## Clostridioides difficile mcsB, Protein-arginine kinase

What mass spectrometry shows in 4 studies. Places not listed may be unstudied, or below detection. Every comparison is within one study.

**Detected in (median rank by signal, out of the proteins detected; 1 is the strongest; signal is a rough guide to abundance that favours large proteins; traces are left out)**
  spores	no. 240 of 1100 (1 study)
  cultured cells	no. 610 of 1700 (2 studies, 590 to 630)
  cultured cells (Clostridioides difficile with Agathobacter rectalis)	no. 720 of 1700 (1 study)

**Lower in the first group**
  Clostridioides difficile ATCC 9689 cells grown in RCM medium in a transwell bottom chamber; co-culture with Bifidobacterium longum (separated by transwell membrane, 10 h) vs monoculture: 2× (n=4)